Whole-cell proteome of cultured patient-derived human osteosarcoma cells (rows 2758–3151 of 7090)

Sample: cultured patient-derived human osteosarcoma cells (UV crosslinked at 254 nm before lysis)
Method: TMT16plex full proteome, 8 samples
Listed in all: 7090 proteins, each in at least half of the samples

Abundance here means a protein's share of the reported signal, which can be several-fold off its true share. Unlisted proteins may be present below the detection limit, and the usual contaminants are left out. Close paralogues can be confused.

Small ribosomal subunit protein uS5m (MRPS5): 89 ppm; CCN family member 1 (CCN1): 89 ppm; Protein TANC1 (TANC1): 89 ppm; Protein GOLM2 (GOLM2): 89 ppm; Serine/threonine-protein phosphatase PP1-alpha catalytic subunit (PPP1CA): 89 ppm; Mitochondrial genome maintenance exonuclease 1 (MGME1): 89 ppm; 39S ribosomal protein L22, mitochondrial (MRPL22): 89 ppm; Telomeric repeat-binding factor 2-interacting protein 1 (TERF2IP): 88 ppm; 39S ribosomal protein L43, mitochondrial (MRPL43): 88 ppm.
Sterol O-acyltransferase 1 (SOAT1): 88 ppm; Alpha-1,3/1,6-mannosyltransferase ALG2 (ALG2): 88 ppm; E3 ubiquitin-protein ligase HECTD3 (HECTD3): 88 ppm; M-phase phosphoprotein 6 (MPHOSPH6): 88 ppm; Zinc finger protein 64 (ZFP64): 88 ppm; 2-(3-amino-3-carboxypropyl)histidine synthase subunit 2 (DPH2): 88 ppm; Multiple inositol polyphosphate phosphatase 1 (MINPP1): 88 ppm; Sorting nexin-15 (SNX15): 88 ppm; Large ribosomal subunit protein uL13m (MRPL13): 88 ppm.
Calpain small subunit 1 (CAPNS1): 88 ppm; Phosphatidylinositide phosphatase SAC2 (INPP5F): 88 ppm; E3 ubiquitin-protein ligase UHRF1 (UHRF1): 88 ppm; 7-dehydrocholesterol reductase (DHCR7): 88 ppm; Fibrillin-1 (FBN1): 88 ppm; Ribosome production factor 1 (RPF1): 88 ppm; Small nuclear ribonucleoprotein-associated proteins B and B' (A8MT02): 88 ppm; Synaptogyrin-2 (SYNGR2): 88 ppm; Pre-B-cell leukemia transcription factor-interacting protein 1 (PBXIP1): 88 ppm.
Leukocyte surface antigen CD47 (CD47): 88 ppm; Serine palmitoyltransferase 1 (SPTLC1): 88 ppm; Rap guanine nucleotide exchange factor 6 (E9PCH4): 88 ppm; Protein timeless homolog (TIMELESS): 88 ppm; General transcription factor 3C polypeptide 2 (GTF3C2): 88 ppm; Vacuolar protein sorting-associated protein 52 homolog (VPS52): 87 ppm; NOP protein chaperone 1 (C12orf45): 87 ppm; Translocon-associated protein subunit delta (SSR4): 87 ppm; V-type proton ATPase 116 kDa subunit a 1 (ATP6V0A1): 87 ppm.
Spermatogenesis-defective protein 39 homolog (VIPAS39): 87 ppm; Protein NDRG1 (NDRG1): 87 ppm; MAX gene-associated protein (MGA): 87 ppm; Neutral amino acid transporter B(0) (SLC1A5): 87 ppm; Activating signal cointegrator 1 complex subunit 2 (ASCC2): 87 ppm; Protein O-glucosyltransferase 3 (POGLUT3): 87 ppm; Dual specificity protein kinase TTK (TTK): 87 ppm; Palmitoyl-protein thioesterase 1 (PPT1): 87 ppm; DNA excision repair protein ERCC-1 (ERCC1): 87 ppm.
SMARCD2 protein (SMARCD2): 87 ppm; HEAT repeat-containing protein 5B (HEATR5B): 87 ppm; Malignant T-cell-amplified sequence 1 (MCTS1): 87 ppm; Microtubule cross-linking factor 2 (MTCL2): 87 ppm; DnaJ (Hsp40) homolog, subfamily B, member 12, isoform CRA_c (DNAJB12): 87 ppm; Bifunctional arginine demethylase and lysyl-hydroxylase JMJD6 (JMJD6): 87 ppm; Armadillo repeat-containing protein 1 (ARMC1): 87 ppm; L-aminoadipate-semialdehyde dehydrogenase-phosphopantetheinyl transferase (AASDHPPT): 87 ppm; Ubiquinol-cytochrome c reductase complex assembly factor 2 (UQCC2): 87 ppm.
F-box only protein 7 (FBXO7): 87 ppm; Ubiquitin-associated and SH3 domain-containing protein B (UBASH3B): 87 ppm; Protein wntless homolog (WLS): 87 ppm; 26S proteasome non-ATPase regulatory subunit 10 (PSMD10): 86 ppm; Alpha-internexin (INA): 86 ppm; Stromal membrane-associated protein 1 (SMAP1): 86 ppm; Splicing regulator SDE2 (SDE2): 86 ppm; Caspase-3 (CASP3): 86 ppm; Sepiapterin reductase (SPR): 86 ppm.
ADP-ribosylation factor-like protein 1 (ARL1): 86 ppm; C-terminal-binding protein 2 (CTBP2): 86 ppm; Caveolae-associated protein 3 (CAVIN3): 86 ppm; Mitochondrial carrier homolog 2 (MTCH2): 86 ppm; Leiomodin-1 (LMOD1): 86 ppm; Mitochondrial import inner membrane translocase subunit TIM50 (TIMM50): 86 ppm; Opioid growth factor receptor (OGFR): 86 ppm; N-myc-interactor (NMI): 86 ppm; Protein PRRC2B (PRRC2B): 86 ppm.
Target of Myb1 membrane trafficking protein (TOM1): 86 ppm; Small ribosomal subunit protein eS12 (RPS12): 86 ppm; Enhancer of mRNA-decapping protein 3 (EDC3): 86 ppm; Histone-lysine N-methyltransferase EHMT2 (EHMT2): 86 ppm; Phosphatidylinositol 4-kinase alpha (PI4KA): 86 ppm; Double-strand-break repair protein rad21 homolog (RAD21): 86 ppm; Large ribosomal subunit protein mL46 (MRPL46): 86 ppm; DNA polymerase alpha subunit B (POLA2): 86 ppm; DnaJ homolog subfamily B member 4 (DNAJB4): 86 ppm.
Discoidin domain-containing receptor 2 (DDR2): 86 ppm; Ubiquitin carboxyl-terminal hydrolase 36 (USP36): 86 ppm; THO complex subunit 6 (THOC6): 85 ppm; Syntaxin-12 (STX12): 85 ppm; Hepatoma-derived growth factor, related protein 3, isoform CRA_a (HDGFRP3): 85 ppm; Tumor protein D53 (TPD52L1): 85 ppm; Small ribosomal subunit protein mS40 (MRPS18B): 85 ppm; Mitochondrial potassium channel (CCDC51): 85 ppm; Inhibitor of nuclear factor kappa-B kinase subunit beta (IKBKB): 85 ppm.
Na(+)/H(+) exchange regulatory cofactor NHE-RF2 (NHERF2): 85 ppm; 6-phosphogluconolactonase (PGLS): 85 ppm; Ribosomal protein S6 kinase (RPS6KA4): 85 ppm; Solute carrier family 12 member 2 (SLC12A2): 85 ppm; Proteasome assembly chaperone 1 (PSMG1): 85 ppm; E3 ubiquitin-protein ligase XIAP (XIAP): 85 ppm; Remodeling and spacing factor 1 (RSF1): 85 ppm; E3 ubiquitin-protein ligase LRSAM1 (LRSAM1): 85 ppm; 3-phosphoinositide-dependent protein kinase 1 (PDPK1): 85 ppm.
Box C/D snoRNA protein 1 (ZNHIT6): 85 ppm; Glyoxylate reductase/hydroxypyruvate reductase (GRHPR): 85 ppm; Glycerol-3-phosphate phosphatase (PGP): 85 ppm; Enhancer of rudimentary homolog (ERH): 85 ppm; Nuclear cap-binding protein subunit 3 (NCBP3): 85 ppm; Gamma-aminobutyric acid receptor-associated protein-like 2 (GABARAPL2): 84 ppm; Selenide, water dikinase 1 (SEPHS1): 84 ppm; Xaa-Pro aminopeptidase 3 (XPNPEP3): 84 ppm; Complex I intermediate-associated protein 30, mitochondrial (NDUFAF1): 84 ppm.
Phosphoribosyl pyrophosphate synthase-associated protein 1 (PRPSAP1): 84 ppm; Translation machinery-associated protein 16 (TMA16): 84 ppm; E3 ubiquitin-protein ligase RNF113A (RNF113A): 84 ppm; C2 domain-containing protein 5 (C2CD5): 84 ppm; Aldehyde dehydrogenase family 16 member A1 (ALDH16A1): 84 ppm; Cisplatin resistance related protein CRR9p, isoform CRA_c (CLPTM1L): 84 ppm; Vacuolar-sorting protein SNF8 (SNF8): 84 ppm; GRIP and coiled-coil domain-containing protein 1 (GCC1): 84 ppm; Plasma alpha-L-fucosidase (FUCA2): 84 ppm.
TBC1 domain family member 17 (TBC1D17): 84 ppm; Inner centromere protein (INCENP): 84 ppm; Protein HEXIM1 (HEXIM1): 84 ppm; Collagen alpha-1(IV) chain (COL4A1): 84 ppm; Serine/threonine-protein kinase TAO3 (TAOK3): 84 ppm; Phosphatidylinositol-binding clathrin assembly protein (PICALM): 84 ppm; Neuroplastin (NPTN): 84 ppm; OTU domain-containing protein 7B (OTUD7B): 83 ppm; Mammalian ependymin-related protein 1 (EPDR1): 83 ppm.
C-type mannose receptor 2 (MRC2): 83 ppm; Trafficking protein particle complex subunit 11 (TRAPPC11): 83 ppm; MORC family CW-type zinc finger protein 3 (MORC3): 83 ppm; ATP-dependent RNA helicase SUPV3L1, mitochondrial (SUPV3L1): 83 ppm; Syntaxin-4 (STX4): 83 ppm; Eukaryotic translation initiation factor 4E type 2 (EIF4E2): 83 ppm; Periphilin-1 (PPHLN1): 83 ppm; General transcription factor 3C polypeptide 3 (GTF3C3): 83 ppm; Serum response factor-binding protein 1 (SRFBP1): 83 ppm.
Kinesin-like protein (KIF3A): 83 ppm; Target of EGR1 protein 1 (TOE1): 83 ppm; Carboxymethylenebutenolidase homolog (CMBL): 83 ppm; Very large A-kinase anchor protein (CRYBG3): 83 ppm; Hepatocyte growth factor receptor (MET): 83 ppm; Dynactin subunit 4 (DCTN4): 83 ppm; Derlin-2 (DERL2): 83 ppm; Peptidyl-prolyl cis-trans isomerase FKBP11 (FKBP11): 83 ppm; Protein disulfide-isomerase A5 (PDIA5): 83 ppm.
Regulatory-associated protein of mTOR (RPTOR): 83 ppm; DNA topoisomerase 2-binding protein 1 (TOPBP1): 83 ppm; Histone H1.3 (H1-3): 83 ppm; ADP-ribosylation factor 3 (ARF3): 83 ppm; Tensin-3 (TNS3): 83 ppm; Ubiquitin carboxyl-terminal hydrolase 4 (USP4): 83 ppm; Nucleoporin Nup43 (NUP43): 83 ppm; Round spermatid basic protein 1-like protein (RSBN1L): 83 ppm; ARHGAP12 protein (ARHGAP12): 83 ppm.
Probable bifunctional dTTP/UTP pyrophosphatase/methyltransferase protein (ASMTL): 83 ppm; SAP domain-containing ribonucleoprotein (SARNP): 82 ppm; Phosphoglucomutase-like protein 5 (PGM5): 82 ppm; TRPM8 channel-associated factor 1 (TCAF1): 82 ppm; Axin interactor, dorsalization-associated protein (AIDA): 82 ppm; Galactokinase (GALK1): 82 ppm; Tether containing UBX domain for GLUT4 (ASPSCR1): 82 ppm; Ras-related protein Rab-6A (RAB6A): 82 ppm; Mixed lineage kinase domain-like protein (MLKL): 82 ppm.
MICOS complex subunit MIC27 (APOOL): 82 ppm; Arginine and glutamate-rich protein 1 (ARGLU1): 82 ppm; Small kinetochore-associated protein (KNSTRN): 82 ppm; Retinoid-inducible serine carboxypeptidase (SCPEP1): 82 ppm; Vacuolar protein sorting-associated protein 4A (VPS4A): 82 ppm; Succinate-semialdehyde dehydrogenase, mitochondrial (ALDH5A1): 82 ppm; CCR4-NOT transcription complex subunit 2 (CNOT2): 82 ppm; Acetoacetyl-CoA synthetase (AACS): 82 ppm; Guanine nucleotide-binding protein-like 3-like protein (GNL3L): 82 ppm.
PITH domain-containing protein 1 (PITHD1): 82 ppm; DNA-directed RNA polymerase II subunit RPB3 (POLR2C): 82 ppm; Probable ATP-dependent RNA helicase DDX49 (DDX49): 82 ppm; Spastin (SPAST): 82 ppm; Alpha-catulin (CTNNAL1): 82 ppm; Rho guanine nucleotide exchange factor 10 (ARHGEF10): 82 ppm; Nonsense-mediated mRNA decay factor SMG9 (SMG9): 82 ppm; Cytosolic phospholipase A2 (PLA2G4A): 82 ppm; Tyrosine-protein phosphatase non-receptor type substrate 1 (SIRPA): 82 ppm.
Queuosine 5'-phosphate N-glycosylase/hydrolase (QNG1): 82 ppm; Bcl-2-like protein 13 (BCL2L13): 81 ppm; Tripartite motif-containing protein 16 (TRIM16): 81 ppm; Cyclin-dependent kinase 6 (CDK6): 81 ppm; Ankyrin repeat domain-containing protein 50 (ANKRD50): 81 ppm; ATP synthase F(1) complex subunit epsilon, mitochondrial (ATP5F1E): 81 ppm; Chromodomain Y-like protein (CDYL): 81 ppm; Oxygen-dependent coproporphyrinogen-III oxidase, mitochondrial (CPOX): 81 ppm; EH domain-binding protein 1-like protein 1 (EHBP1L1): 81 ppm.
Septin-11 (SEPT11): 81 ppm; Pseudouridylate synthase TRUB1 (TRUB1): 81 ppm; Speckle targeted PIP5K1A-regulated poly(A) polymerase (TUT1): 81 ppm; HLA class I histocompatibility antigen, B alpha chain (HLA-B): 81 ppm; Serine/threonine-protein phosphatase 2A 56 kDa regulatory subunit gamma isoform (PPP2R5C): 81 ppm; Signal transducer and activator of transcription 2 (STAT2): 81 ppm; CDK-activating kinase assembly factor MAT1 (MNAT1): 81 ppm; Active regulator of SIRT1 (RPS19BP1): 81 ppm; Leucine-rich repeat-containing protein 57 (LRRC57): 81 ppm.
Pre-mRNA-splicing regulator WTAP (WTAP): 81 ppm; Serine/threonine-protein kinase N1 (PKN1): 81 ppm; Sorting nexin-3 (SNX3): 81 ppm; Deoxycytidine kinase (DCK): 81 ppm; SH2 domain-containing protein 4A (SH2D4A): 81 ppm; V-type proton ATPase subunit D (ATP6V1D): 81 ppm; snRNA-activating protein complex subunit 4 (SNAPC4): 81 ppm; Xyloside xylosyltransferase 1 (XXYLT1): 81 ppm; PMS1 protein homolog 1 (PMS1): 80 ppm.
Lysosomal alpha-glucosidase (GAA): 80 ppm; RELA protein (RELA): 80 ppm; Conserved oligomeric Golgi complex subunit 1 (COG1): 80 ppm; Golgi to ER traffic protein 4 homolog (GET4): 80 ppm; 39S ribosomal protein L4, mitochondrial (MRPL4): 80 ppm; NEDD4-binding protein 1 (N4BP1): 80 ppm; ADP-ribosylation factor-like protein 2 (ARL2): 80 ppm; Kinetochore protein Spc25 (SPC25): 80 ppm; Kinase D-interacting substrate of 220 kDa (KIDINS220): 80 ppm.
Coiled-coil domain-containing protein 137 (CCDC137): 80 ppm; F-box only protein 3 (FBXO3): 80 ppm; Growth hormone-inducible transmembrane protein (GHITM): 80 ppm; Transforming growth factor-beta receptor-associated protein 1 (TGFBRAP1): 80 ppm; NADH dehydrogenase [ubiquinone] 1 beta subcomplex subunit 5, mitochondrial (NDUFB5): 80 ppm; Dual specificity tyrosine-phosphorylation-regulated kinase 1A (DYRK1A): 80 ppm; Heat shock factor protein 1 (HSF1): 80 ppm; Sodium bicarbonate cotransporter 3 (SLC4A7): 80 ppm; Cytospin-B (SPECC1): 80 ppm.
Protein phosphatase 1F (PPM1F): 80 ppm; Glycolipid transfer protein (GLTP): 80 ppm; Mannose-1-phosphate guanylyltransferase regulatory subunit alpha (GMPPA): 80 ppm; Membrane-associated progesterone receptor component 2 (PGRMC2): 79 ppm; ER degradation-enhancing alpha-mannosidase-like protein 3 (EDEM3): 79 ppm; Cell cycle progression protein 1 (CCPG1): 79 ppm; Probable ATP-dependent RNA helicase DDX58 (DDX58): 79 ppm; Protein arginine N-methyltransferase 3 (PRMT3): 79 ppm; TBC1 domain family member 13 (TBC1D13): 79 ppm.
RAD50-interacting protein 1 (RINT1): 79 ppm; Large ribosomal subunit protein P2 (RPLP2): 79 ppm; GATOR2 complex protein MIOS (MIOS): 79 ppm; Signal transducing adapter molecule 1 (STAM): 79 ppm; ERI1 exoribonuclease 3 (ERI3): 79 ppm; Complex III assembly factor LYRM7 (LYRM7): 79 ppm; Plasma membrane calcium-transporting ATPase 4 (ATP2B4): 79 ppm; Ras-related protein R-Ras2 (RRAS2): 79 ppm; Ferrochelatase, mitochondrial (FECH): 79 ppm.
Polypeptide N-acetylgalactosaminyltransferase 1 (GALNT1): 79 ppm; Small COPII coat GTPase SAR1B (SAR1B): 79 ppm; DNA ligase (LIG4): 79 ppm; Mitochondrial intermediate peptidase (MIPEP): 79 ppm; Apoptotic protease-activating factor 1 (APAF1): 79 ppm; RalA-binding protein 1 (RALBP1): 79 ppm; RING-type E3 ubiquitin-protein ligase PPIL2 (PPIL2): 79 ppm; Dihydroorotate dehydrogenase (quinone), mitochondrial (DHODH): 79 ppm; Tudor domain-containing protein 3 (TDRD3): 79 ppm.
Heparan sulfate 2-O-sulfotransferase 1 (HS2ST1): 79 ppm; L-2-hydroxyglutarate dehydrogenase, mitochondrial (L2HGDH): 79 ppm; Profilin (PFN2): 79 ppm; Monocarboxylate transporter 4 (SLC16A3): 79 ppm; Pre-mRNA-splicing factor SYF2 (SYF2): 79 ppm; Serine/threonine-protein phosphatase 2A regulatory subunit B'' subunit alpha (PPP2R3A): 79 ppm; Protein LSM12 (LSM12): 79 ppm; Cytochrome c oxidase subunit 7A2-like, mitochondrial (COX7A2L): 78 ppm; Prosaposin (PSAP): 78 ppm.
Vacuolar protein sorting-associated protein 51 homolog (VPS51): 78 ppm; Protein VAC14 homolog (VAC14): 78 ppm; Vacuolar protein-sorting-associated protein 25 (VPS25): 78 ppm; Armadillo repeat-containing X-linked protein 2 (ARMCX2): 78 ppm; Protein LLP homolog (LLPH): 78 ppm; RNA-binding protein 34 (RBM34): 78 ppm; Survival motor neuron protein (SMN1): 78 ppm; Synaptojanin-2 (SYNJ2): 78 ppm; TBC1 domain family member 10A (TBC1D10A): 78 ppm.
Pyrroline-5-carboxylate reductase 2 (PYCR2): 78 ppm; Valine--tRNA ligase, mitochondrial (VARS2): 78 ppm; Nucleoredoxin (NXN): 78 ppm; Vacuolar protein-sorting-associated protein 36 (VPS36): 78 ppm; Splicing factor 3B subunit 4 (SF3B4): 78 ppm; Slit homolog 2 protein (SLIT2): 78 ppm; Multiple PDZ domain protein (MPDZ): 78 ppm; Rho-related GTP-binding protein RhoG (RHOG): 78 ppm; Prolyl endopeptidase-like (PREPL): 78 ppm.
Vacuolar protein sorting-associated protein 33A (VPS33A): 78 ppm; BTB/POZ domain-containing protein KCTD12 (KCTD12): 78 ppm; Patatin-like phospholipase domain-containing protein 6 (PNPLA6): 78 ppm; Flavin reductase (NADPH) (BLVRB): 78 ppm; Exocyst complex component 6B (EXOC6B): 78 ppm; Interstitial collagenase (MMP1): 78 ppm; WD repeat-containing protein 74 (WDR74): 78 ppm; Glia-derived nexin (SERPINE2): 78 ppm; Dynein axonemal assembly factor 5 (DNAAF5): 78 ppm.
Cytochrome P450 20A1 (CYP20A1): 78 ppm; Protein LSM14 homolog A (LSM14A): 77 ppm; Proteasome subunit beta type-6 (PSMB6): 77 ppm; Polynucleotide 5'-hydroxyl-kinase NOL9 (NOL9): 77 ppm; Fibronectin type-III domain-containing protein 3A (FNDC3A): 77 ppm; Oxaloacetate tautomerase FAHD1, mitochondrial (FAHD1): 77 ppm; BUB3-interacting and GLEBS motif-containing protein ZNF207 (ZNF207): 77 ppm; Translocon-associated protein subunit alpha (SSR1): 77 ppm; Protein FRG1 (FRG1): 77 ppm.
Integrator complex subunit 4 (INTS4): 77 ppm; KH domain-containing RNA-binding protein QKI (QKI): 77 ppm; Calcium uptake protein 1, mitochondrial (MICU1): 77 ppm; General transcription factor IIH subunit 1 (GTF2H1): 77 ppm; Adaptin ear-binding coat-associated protein 2 (NECAP2): 77 ppm; Ribonuclease P protein subunit p40 (RPP40): 77 ppm; Kinesin-like protein KIF13A (KIF13A): 77 ppm; G patch domain-containing protein 4 (GPATCH4): 77 ppm; Conserved oligomeric Golgi complex subunit 5 (COG5): 77 ppm.
UPF0505 protein C16orf62 (C16orf62): 77 ppm, detected in 4 of 8; Glypican-4 (GPC4): 77 ppm; Probable ATP-dependent RNA helicase DDX31 (DDX31): 77 ppm; Magnesium transporter protein 1 (MAGT1): 77 ppm; Pleckstrin homology-like domain family B member 2 (PHLDB2): 77 ppm; Smad nuclear-interacting protein 1 (SNIP1): 77 ppm; DDB1- and CUL4-associated factor 7 (DCAF7): 77 ppm; Integrin alpha-4 (ITGA4): 76 ppm; Large ribosomal subunit protein eL29 (RPL29): 76 ppm.
Centrosomal protein of 131 kDa (CEP131): 76 ppm; 2',5'-phosphodiesterase 12 (PDE12): 76 ppm; Phosphorylated adapter RNA export protein (PHAX): 76 ppm; B-cell lymphoma/leukemia 10 (BCL10): 76 ppm; WD repeat domain phosphoinositide-interacting protein 3 (WDR45B): 76 ppm; Ras-related protein Rab-21 (RAB21): 76 ppm; Centromere protein V (CENPV): 76 ppm; Ribosome biogenesis protein SLX9 homolog (SLX9): 76 ppm; Interferon-stimulated 20 kDa exonuclease-like 2 (ISG20L2): 76 ppm.
Uncharacterized protein (A0A096LPI6): 76 ppm; Telomere length regulation protein TEL2 homolog (TELO2): 76 ppm; Protein LOC102724159 (A0A0B4J2E5): 76 ppm; Kinesin-like protein KIF21A (KIF21A): 76 ppm; DNA-directed RNA polymerase III subunit RPC4 (POLR3D): 76 ppm; Heme oxygenase 1 (HMOX1): 76 ppm; Cyclin-dependent kinase 12 (CDK12): 76 ppm; Activator of basal transcription 1 (ABT1): 76 ppm; Cyclin B2 (CCNB2): 76 ppm.
Integrator complex subunit 9 (INTS9): 76 ppm; 2-hydroxyacyl-CoA lyase 1 (HACL1): 76 ppm; Endoplasmic reticulum lectin 1 (ERLEC1): 76 ppm; Peroxisomal biogenesis factor 3 (PEX3): 76 ppm; E3 ubiquitin-protein ligase RNF114 (RNF114): 76 ppm; Histone deacetylase 3 (HDAC3): 76 ppm; Protein zwilch homolog (ZWILCH): 76 ppm; Beta-glucuronidase (GUSB): 76 ppm; FAS-associated factor 2 (FAF2): 76 ppm.
Protein Dr1 (DR1): 76 ppm; Kinesin-like protein KIF1B (KIF1B): 76 ppm; Serine/arginine repetitive matrix protein 1 (SRRM1): 76 ppm; LysM and putative peptidoglycan-binding domain-containing protein 2 (LYSMD2): 76 ppm; Arf-GAP domain and FG repeat-containing protein 1 (AGFG1): 76 ppm; Hermansky-Pudlak syndrome 3 protein (HPS3): 76 ppm; Serine/threonine-protein phosphatase 4 catalytic subunit (PPP4C): 75 ppm; N-acetylgalactosamine kinase (GALK2): 75 ppm; Serine/threonine-protein kinase ATR (ATR): 75 ppm.
Vasorin (VASN): 75 ppm; Peptidyl-prolyl cis-trans isomerase FKBP7 (FKBP7): 75 ppm; Dual specificity protein phosphatase 12 (DUSP12): 75 ppm; Conserved oligomeric Golgi complex subunit 8 (COG8): 75 ppm; Serine/threonine-protein phosphatase 4 regulatory subunit 2 (PPP4R2): 75 ppm; Acyl-coenzyme A thioesterase MBLAC2 (MBLAC2): 75 ppm; cGMP-specific 3',5'-cyclic phosphodiesterase (PDE5A): 75 ppm; Tyrosine-protein kinase JAK1 (JAK1): 75 ppm; ATP synthase peripheral stalk subunit d, mitochondrial (ATP5PD): 75 ppm.
Ras-related GTP-binding protein A (RRAGA): 75 ppm; Nuclear factor related to kappa-B-binding protein (NFRKB): 75 ppm; Rab5 GDP/GTP exchange factor (RABGEF1): 75 ppm; Torsin-1B (TOR1B): 75 ppm; Estradiol 17-beta-dehydrogenase 11 (HSD17B11): 75 ppm; Sperm-associated antigen 5 (SPAG5): 75 ppm; Caveolin-2 (CAV2): 75 ppm; Fas apoptotic inhibitory molecule 1 (FAIM): 75 ppm; Alpha-1,3-mannosyl-glycoprotein 2-beta-N-acetylglucosaminyltransferase (MGAT1): 75 ppm.
Borealin (CDCA8): 75 ppm; Polyadenylate-binding protein-interacting protein 1 (PAIP1): 75 ppm; B-cell CLL/lymphoma 9-like protein (BCL9L): 75 ppm; Ras-related protein Rab-32 (RAB32): 75 ppm; Lysosomal Pro-X carboxypeptidase (PRCP): 75 ppm; Autophagy-related protein 16-1 (ATG16L1): 75 ppm; Echinoderm microtubule associated protein like 3, isoform CRA_e (EML3): 75 ppm; Fructose-2,6-bisphosphatase TIGAR (TIGAR): 74 ppm; PHD finger-like domain-containing protein 5A (PHF5A): 74 ppm.
Cotranscriptional regulator ARB2A (ARB2A): 74 ppm; Transcription and mRNA export factor ENY2 (ENY2): 74 ppm; Occludin (OCLN): 74 ppm; Methylosome protein WDR77 (WDR77): 74 ppm; Alpha-N-acetylgalactosaminidase (NAGA): 74 ppm; Luc7-like protein 3 (LUC7L3): 74 ppm; Poliovirus receptor (PVR): 74 ppm; Beta-1-syntrophin (SNTB1): 74 ppm; Selenocysteine-specific elongation factor (EEFSEC): 74 ppm.
ADP-dependent glucokinase (ADPGK): 74 ppm; Synaptonemal complex protein SC65 (P3H4): 74 ppm; 40S ribosomal protein S4, Y isoform 1 (RPS4Y1): 74 ppm; Glycylpeptide N-tetradecanoyltransferase 2 (NMT2): 74 ppm; Anion exchange protein 2 (SLC4A2): 74 ppm; Protein MAK16 homolog (MAK16): 74 ppm; Sperm-associated antigen 1 (SPAG1): 74 ppm.